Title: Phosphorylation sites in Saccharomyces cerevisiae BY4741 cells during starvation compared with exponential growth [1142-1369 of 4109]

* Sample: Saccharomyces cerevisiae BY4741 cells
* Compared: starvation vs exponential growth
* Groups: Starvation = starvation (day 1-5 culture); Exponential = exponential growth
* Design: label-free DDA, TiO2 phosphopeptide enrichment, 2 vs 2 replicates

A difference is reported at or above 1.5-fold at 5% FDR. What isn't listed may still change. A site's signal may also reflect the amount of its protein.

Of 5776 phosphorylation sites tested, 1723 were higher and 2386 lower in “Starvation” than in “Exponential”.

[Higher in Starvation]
symbol,residue,accession,protein name,fold,same direction in
GPC1,S78,P48236,Glycerophosphocholine acyltransferase 1,9.2×,2/2
GTS1,S236,P40956,Protein GTS1,9.1×,2/2
AKL1,S997,P38080,Serine/threonine-protein kinase AKL1,9.1×,2/2
GAR1,S28,P28007,H/ACA ribonucleoprotein complex subunit GAR1,9.1×,2/2
YGR130C,T278,P53278,Uncharacterized protein YGR130C,9.1×,2/2
MEU1,S313,Q07938,S-methyl-5'-thioadenosine phosphorylase,9.1×,2/2
HHO1,S174,P53551,Histone H1,9×,2/2
YER079W,S57,P40052,Uncharacterized protein YER079W,9×,2/2
MDS3,S756 and/or S757,P53094,Negative regulator of sporulation MDS3,9×,2/2
ROM1,S245,P53046,RHO1 GDP-GTP exchange protein 1,9×,2/2
YER079W,S60,P40052,Uncharacterized protein YER079W,8.9×,2/2
PPZ2,S260,P33329,Serine/threonine-protein phosphatase PP-Z2,8.9×,2/2
NUP60,S312,P39705,Nucleoporin NUP60,8.9×,2/2
EIS1,S142,Q05050,Eisosome protein 1,8.9×,2/2
GTS1,S187,P40956,Protein GTS1,8.9×,2/2
RMT2,T61,Q03305,Protein arginine N-methyltransferase 2,8.9×,2/2
YOR019W,S614,Q99248,Uncharacterized protein YOR019W,8.8×,2/2
MCM2,S14 and/or S16,P29469,DNA replication licensing factor MCM2,8.8×,2/2
TCO89,S762,Q08921,Target of rapamycin complex 1 subunit TCO89,8.8×,2/2
NUP100,S763,Q02629,Nucleoporin NUP100/NSP100,8.7×,2/2
SWI3,T91,P32591,SWI/SNF complex subunit SWI3,8.7×,2/2
EIS1,S780,Q05050,Eisosome protein 1,8.7×,2/2
GSY2,S467,P27472,Glycogen [starch] synthase isoform 2,8.7×,2/2
MRH1,S289,Q12117,Protein MRH1,8.6×,2/2
MAM3,S447,Q12296,Protein MAM3,8.6×,2/2
NNK1,S65,P36003,Nitrogen network kinase 1,8.6×,2/2
YLR257W,S270,Q06146,Uncharacterized protein YLR257W,8.5×,2/2
PIL1,S230,P53252,Sphingolipid long chain base-responsive protein PIL1,8.5×,2/2
YEF3,S1015,P16521,Elongation factor 3A,8.5×,2/2
EAP1,S282,P36041,Protein EAP1,8.5×,2/2
RSC2,T243,Q06488,Chromatin structure-remodeling complex subunit RSC2,8.5×,2/2
DEF1,S110,P35732,RNA polymerase II degradation factor 1,8.4×,2/2
PKH2,S999,Q12236,Serine/threonine-protein kinase PKH2,8.4×,2/2
SAF1,S266,P38352,SCF-associated factor 1,8.4×,2/2
ABP1,T165,P15891,Actin-binding protein,8.3×,2/2
PTK2,T160,P47116,Serine/threonine-protein kinase PTK2/STK2,8.3×,2/2
VPS1,S599,P21576,Vacuolar protein sorting-associated protein 1,8.3×,2/2
ENT2,T470,Q05785,Epsin-2,8.3×,2/2
GLO3,S306,P38682,ADP-ribosylation factor GTPase-activating protein GLO3,8.3×,2/2
ARP8,T237,Q12386,Actin-like protein ARP8,8.2×,2/2
RTN1,S232,Q04947,Reticulon-like protein 1,8.2×,2/2
UGP1,S11,P32861,UTP--glucose-1-phosphate uridylyltransferase,8.2×,2/2
SEC7,S447,P11075,ADP-ribosylation factor guanine nucleotide-exchange factor SEC7,8.2×,2/2
YGR130C,S281,P53278,Uncharacterized protein YGR130C,8.2×,2/2
CUE5,T70,Q08412,Ubiquitin-binding protein CUE5,8.1×,2/2
CMD1,T111,P06787,Calmodulin,8.1×,2/2
LSB5,S330,P25369,LAS seventeen-binding protein 5,8.1×,2/2
EIS1,S838,Q05050,Eisosome protein 1,8.1×,2/2
GCS1,S157,P35197,ADP-ribosylation factor GTPase-activating protein GCS1,8.1×,2/2
LSB3,S221,P43603,LAS seventeen-binding protein 3,8.1×,2/2
NSG2,T60,P53898,Protein NSG2,8.1×,2/2
MIG1,S310,P27705,Regulatory protein MIG1,8×,2/2
YHR097C,S221,P38809,Uncharacterized protein YHR097C,8×,2/2
YDL124W,S260,Q07551,NADPH-dependent alpha-keto amide reductase,8×,2/2
IGD1,S95,P43598,Inhibitor of glycogen debranching 1,8×,2/2
TEF1,S163,P02994,Elongation factor 1-alpha,7.9×,2/2
SKG1,T212,P36169,Suppressor of lethality of KEX2 GAS1 double null mutant protein 1,7.9×,2/2
PEX3,S115,P28795,Peroxisomal biogenesis factor 3,7.9×,2/2
DCN1,S12,Q12395,Defective in cullin neddylation protein 1,7.9×,2/2
RPN13,S140,O13563,26S proteasome regulatory subunit RPN13,7.9×,2/2
SPA2,S970,P23201,Protein SPA2,7.8×,2/2
ABP1,S169,P15891,Actin-binding protein,7.8×,2/2
CUS1,S114,Q02554,Cold sensitive U2 snRNA suppressor 1,7.8×,2/2
RGC1,S1021 and/or S1023,Q06108,Regulator of the glycerol channel 1,7.8×,2/2
OSH3,T197,P38713,Oxysterol-binding protein homolog 3,7.8×,2/2
HOM3,T507,P10869,Aspartokinase,7.8×,2/2
BOI1,S590,P38041,BEM1-interacting protein 1,7.8×,2/2
CYR1,S241,P08678,Adenylate cyclase,7.7×,2/2
ENT2,T479,Q05785,Epsin-2,7.7×,2/2
SIZ1,S811,Q04195,E3 SUMO-protein ligase SIZ1,7.7×,2/2
YRO2,S293,P38079,Protein YRO2,7.7×,2/2
RCK2,S187,P38623,Serine/threonine-protein kinase RCK2,7.7×,2/2
HBT1,S363,Q07653,Protein HBT1,7.6×,2/2
ATG33,S129,Q06485,Autophagy-related protein 33,7.6×,2/2
SHM2,S26,P37291,"Serine hydroxymethyltransferase, cytosolic",7.6×,2/2
HSP26,S211,P15992,Heat shock protein 26,7.6×,2/2

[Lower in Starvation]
symbol,site,accession,protein name,fold,same direction in
UIP5,S435,P36137,Protein UIP5,8.1×,2/2
YPK1,S644,P12688,Serine/threonine-protein kinase YPK1,8.1×,2/2
PAR32,S131,Q12515,Protein PAR32,8.1×,2/2
PTK2,S784,P47116,Serine/threonine-protein kinase PTK2/STK2,8.1×,2/2
RHO5,S69,P53879,GTP-binding protein RHO5,8×,2/2
ICS2,S141,P38284,Increased copper sensitivity protein 2,8×,2/2
ZRG17,S188,P53735,Protein ZRG17,7.9×,2/2
YPK9,S165,Q12697,Vacuolar cation-transporting ATPase YPK9,7.9×,2/2
BBC1,S638,P47068,Myosin tail region-interacting protein MTI1,7.9×,2/2
SMI1,S400,P32566,Cell wall assembly regulator SMI1,7.9×,2/2
YKT6,S178,P36015,Synaptobrevin homolog YKT6,7.9×,2/2
PWP1,S52,P21304,Periodic tryptophan protein 1,7.9×,2/2
GTT3,S116,P39996,Glutathione transferase 3,7.9×,2/2
GPR1,S481,Q12361,G protein-coupled receptor GPR1,7.9×,2/2
NAB6,S448,Q03735,RNA-binding protein NAB6,7.8×,2/2
ESF2,S7,P53743,Pre-rRNA-processing protein ESF2,7.8×,2/2
DPB3,S186 and/or S189,P27344,DNA polymerase epsilon subunit C,7.8×,2/2
YHL008C,T426,P38750,Uncharacterized transporter YHL008C,7.8×,2/2
RIF1,S1795,P29539,Telomere length regulator protein RIF1,7.7×,2/2
NET1,T676,P47035,Nucleolar protein NET1,7.7×,2/2
JIP4,S726,Q03361,Uncharacterized protein JIP4,7.7×,2/2
GIS4,T611,Q04233,Protein GIS4,7.7×,2/2
GIC2,S367,Q06648,GTPase-interacting component 2,7.7×,2/2
CAF120,S518,P53836,CCR4-NOT transcriptional complex subunit CAF120,7.7×,2/2
CAF120,S503,P53836,CCR4-NOT transcriptional complex subunit CAF120,7.7×,2/2
ECM22,S445,Q05958,Sterol regulatory element-binding protein ECM22,7.7×,2/2
TSC11,S50,P40061,Target of rapamycin complex 2 subunit TSC11,7.6×,2/2
SKT5,S586,P34226,Chitin synthase regulator SKT5,7.6×,2/2
SLM2,S135 and/or S138,P53955,"Phosphatidylinositol 4,5-bisphosphate-binding protein SLM2",7.6×,2/2
MKS1,S442,P34072,Negative regulator of RAS-cAMP pathway,7.6×,2/2
MSN4,S532,P33749,Zinc finger protein MSN4,7.6×,2/2
BOI2,S683,P39969,BEM1-interacting protein 2,7.6×,2/2
UTP14,S423,Q04500,U3 small nucleolar RNA-associated protein 14,7.5×,2/2
ENB1,T17,Q08299,Siderophore iron transporter ENB1,7.5×,2/2
SNG1,S10,P46950,Nitrosoguanidine resistance protein SNG1,7.5×,2/2
ZEO1,S89,Q08245,Protein ZEO1,7.4×,2/2
TY1B-NL1,S1095,Q12112,Transposon Ty1-NL1 Gag-Pol polyprotein,7.4×,2/2
AIM21,T84,P40563,Altered inheritance of mitochondria protein 21,7.4×,2/2
RAX1,S10,Q08760,Bud site selection protein RAX1,7.4×,2/2
LYP1,S64,P32487,Lysine-specific permease,7.3×,2/2
NIP1,S98,P32497,Eukaryotic translation initiation factor 3 subunit C,7.2×,2/2
TRS120,S387,Q04183,Trafficking protein particle complex II-specific subunit 120,7.2×,2/2
MET1,S282,P36150,Uroporphyrinogen-III C-methyltransferase,7.2×,2/2
SLI15,S233,P38283,Inner centromere protein SLI15,7.2×,2/2
LRG1,S562,P35688,Rho-GTPase-activating protein LRG1,7.2×,2/2
UTP14,S668,Q04500,U3 small nucleolar RNA-associated protein 14,7.2×,2/2
KRE6,S116,P32486,Beta-glucan synthesis-associated protein KRE6,7.2×,2/2
UTP14,S424,Q04500,U3 small nucleolar RNA-associated protein 14,7.2×,2/2
RTG3,S236,P38165,Retrograde regulation protein 3,7.2×,2/2
MEH1,S117,Q02205,Protein MEH1,7.2×,2/2
SYP1,S500,P25623,Suppressor of yeast profilin deletion,7.1×,2/2
FYV8,S100,P46949,Protein FYV8,7.1×,2/2
PAR32,S147,Q12515,Protein PAR32,7.1×,2/2
BUD4,T722,P47136,Bud site selection protein 4,7.1×,2/2
NHA1,S768,Q99271,Na(+)/H(+) antiporter,7.1×,2/2
TAO3,S986,P40468,Cell morphogenesis protein PAG1,7.1×,2/2
WHI4,S236,Q07655,Protein WHI4,7.1×,2/2
RIF1,S1637,P29539,Telomere length regulator protein RIF1,7.1×,2/2
MPP6,S150,P53725,M-phase phosphoprotein 6 homolog,7.1×,2/2
ATG13,S379,Q06628,Autophagy-related protein 13,7.1×,2/2
SAK1,S964,P38990,SNF1-activating kinase 1,7.1×,2/2
YCL012C,S71,Q8J0M4,UPF0357 protein YCL012C,7.1×,2/2
KEL1,S621,P38853,Kelch repeat-containing protein 1,7.1×,2/2
IRA2,S631,P19158,Inhibitory regulator protein IRA2,7×,2/2
FPS1,T168,P23900,Glycerol uptake/efflux facilitator protein,7×,2/2
FRA1,S95,Q07825,Putative Xaa-Pro aminopeptidase FRA1,7×,2/2
BOI1,S359,P38041,BEM1-interacting protein 1,7×,2/2
UME6,S150,P39001,Transcriptional regulatory protein UME6,7×,2/2
SSD1,S228,P24276,Protein SSD1,7×,2/2
ELO2,S336,P25358,Fatty acid elongase 2,6.9×,2/2
NBP2,S102,Q12163,NAP1-binding protein 2,6.9×,2/2
GUK1,S149,P15454,Guanylate kinase,6.9×,2/2
MAM3,S614 and/or T617,Q12296,Protein MAM3,6.9×,2/2
SEC16,S841,P48415,COPII coat assembly protein SEC16,6.9×,2/2
SLG1,T356,P54867,Protein SLG1,6.9×,2/2
ECM3,S316,Q99252,Protein ECM3,6.9×,2/2

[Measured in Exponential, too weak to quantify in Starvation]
gene,site,accession,description,replicates detected
FKH2,S832,P41813,Fork head protein homolog 2,2/2
SKG3,S954,Q06315,Protein SKG3,2/2
FUR4,S622,P05316,Uracil permease,2/2
SWI4,S255,P25302,Regulatory protein SWI4,2/2
TCO89,S332,Q08921,Target of rapamycin complex 1 subunit TCO89,2/2
DOT6,S487,P40059,Transcriptional regulatory protein DOT6,2/2
CLA4,S351,P48562,Serine/threonine-protein kinase CLA4,2/2
PDR5,S850,P33302,Pleiotropic ABC efflux transporter of multiple drugs,2/2
PXL1,S135,P36166,Paxillin-like protein 1,2/2
RLF2,T77,Q12495,Chromatin assembly factor 1 subunit A,2/2
ALK1,S258,P43633,Serine/threonine-protein kinase Haspin homolog ALK1,2/2
TDA3,S212,P38758,Putative oxidoreductase TDA3,2/2
SFP1,S183,P32432,Transcription factor SFP1,2/2
TIF4631,S163,P39935,Eukaryotic initiation factor 4F subunit p150,2/2
SEC3,S35,P33332,Exocyst complex component SEC3,2/2
ESC1,S1145,Q03661,Silent chromatin protein ESC1,2/2
SEC16,S472,P48415,COPII coat assembly protein SEC16,2/2
ICS2,S124,P38284,Increased copper sensitivity protein 2,2/2
RCR2,S194,Q03446,Protein RCR2,2/2
SRO7,S981,Q12038,Lethal(2) giant larvae protein homolog SRO7,2/2
FKH2,S683,P41813,Fork head protein homolog 2,2/2
CBK1,T751,P53894,Serine/threonine-protein kinase CBK1,2/2
BNI1,S1783,P41832,Protein BNI1,2/2
YPK9,S166,Q12697,Vacuolar cation-transporting ATPase YPK9,2/2
BUD2,S1066,P33314,Inhibitory regulator protein BUD2/CLA2,2/2
WSC2,S421,P53832,Cell wall integrity and stress response component 2,2/2
SIR4,S63,P11978,Regulatory protein SIR4,2/2
GIP3,S1028,Q03016,GLC7-interacting protein 3,2/2
CHS3,S600,P29465,Chitin synthase 3,2/2
SVL3,S491,Q03088,Styryl dye vacuolar localization protein 3,2/2
SEC16,S1641,P48415,COPII coat assembly protein SEC16,2/2
SNQ2,S833,P32568,Protein SNQ2,2/2
RTC4,S53,P53850,Restriction of telomere capping protein 4,2/2
UBP12,S1179,P39538,Ubiquitin carboxyl-terminal hydrolase 12,2/2
KIN1,S973,P13185,Serine/threonine protein kinase KIN1,2/2
SPO12,S125,P17123,Sporulation-specific protein 12,2/2
YPL150W,S452,Q12152,Putative serine/threonine-protein kinase YPL150W,2/2
ACE2,T259,P21192,Metallothionein expression activator,2/2
SAP190,S188,P36123,SIT4-associating protein SAP190,2/2
MIF2,S86,P35201,Inner kinetochore subunit MIF2,2/2
BUD3,S766,P25558,Bud site selection protein 3,2/2
PPZ1,S314,P26570,Serine/threonine-protein phosphatase PP-Z1,2/2
HSL1,T1210,P34244,Probable serine/threonine-protein kinase HSL1,2/2
PAL1,S227,Q05518,Protein PAL1,2/2
MCD1,S175,Q12158,Sister chromatid cohesion protein 1,2/2
SIP1,T196,P32578,SNF1 protein kinase subunit beta-1,2/2
POL1,S215,P13382,DNA polymerase alpha catalytic subunit A,2/2
LYP1,S50,P32487,Lysine-specific permease,2/2
STB1,S102,P42845,Protein STB1,2/2
MDR1,S874,P53258,GTPase-activating protein GYP2,2/2
SRC1,S85,Q03707,Inner nuclear membrane protein SRC1,2/2
MIH1,S82,P23748,M-phase inducer phosphatase,2/2
NUP159,S1065 and/or S1068,P40477,Nucleoporin NUP159,2/2
TAT1,T579,P38085,Valine/tyrosine/tryptophan amino-acid permease 1,2/2
EXO84,S313,P38261,Exocyst complex component EXO84,2/2
TDA11,T236,P38854,Topoisomerase I damage affected protein 11,2/2
FUN30,S20,P31380,ATP-dependent helicase FUN30,2/2
BRE1,S110,Q07457,E3 ubiquitin-protein ligase BRE1,2/2
YOL036W,T101 and/or S104,Q08206,Uncharacterized protein YOL036W,2/2
ALR1,T23 and/or S26 and/or T29,Q08269,Magnesium transporter ALR1,2/2
BUD6,S296,P41697,Bud site selection protein 6,2/2
STE2,S385,D6VTK4,Pheromone alpha factor receptor,2/2
SKG6,S346,P32900,Protein SKG6,2/2
NSR1,S129,P27476,Nuclear localization sequence-binding protein,2/2
YOX1,S302,P34161,Homeobox protein YOX1,2/2
AIM44,S717 and/or S720,Q99299,Altered inheritance of mitochondria protein 44,2/2
ESC1,S1539,Q03661,Silent chromatin protein ESC1,2/2
PIN4,S519,P34217,RNA-binding protein PIN4,2/2
FIN1,T68,Q03898,Filament protein FIN1,2/2
NUP60,S249,P39705,Nucleoporin NUP60,2/2
UTP14,S640,Q04500,U3 small nucleolar RNA-associated protein 14,2/2
HSL1,S1329,P34244,Probable serine/threonine-protein kinase HSL1,2/2
TPK3,S55,P05986,cAMP-dependent protein kinase type 3,2/2
ASK1,T174,P35734,DASH complex subunit ASK1,2/2
FIR1,S469,P40020,Factor interacting with REF2,2/2
YPR022C,S20,Q12139,Zinc finger protein YPR022C,2/2